Title: Cutc (Copper homeostasis protein cutC homolog) in Rattus norvegicus

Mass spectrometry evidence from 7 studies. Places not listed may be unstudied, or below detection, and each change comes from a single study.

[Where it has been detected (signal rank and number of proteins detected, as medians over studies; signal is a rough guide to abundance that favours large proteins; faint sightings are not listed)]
  testis — rank 1800 of 5600 (1 study)
  spermatocytes — rank 2100 of 4300 (1 study)
  spermatids — rank 2100 of 4200 (1 study)
  lung — rank 3200 of 7600 (2 studies, 3100 to 3300)
  liver — rank 3400 of 5900 (2 studies, 2900 to 3800)
  INS-1E cells — rank 4600 of 10000 (1 study)

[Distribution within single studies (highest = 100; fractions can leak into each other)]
  testis 100, skeletal muscle 36, lung 35, kidney 17
  fractions of INS-1E cells: cytoplasm 100, whole 47, nucleus 7

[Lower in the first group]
  doxorubicin vs saline, in hearts of young Sprague-Dawley rats, males and females pooled: 1.6× (n=6)

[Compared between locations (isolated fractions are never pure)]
  cytoplasm vs total lysate, in Rattus norvegicus INS-1E cells: 1.6× higher (n=3)
  membrane fraction vs total lysate, in Rattus norvegicus INS-1E cells: quantified only in total (n=3)
  nucleus vs total lysate, in Rattus norvegicus INS-1E cells: 5.5× lower (n=3)
  testis vs kidney, in Rattus norvegicus: 5.9× higher (n=4)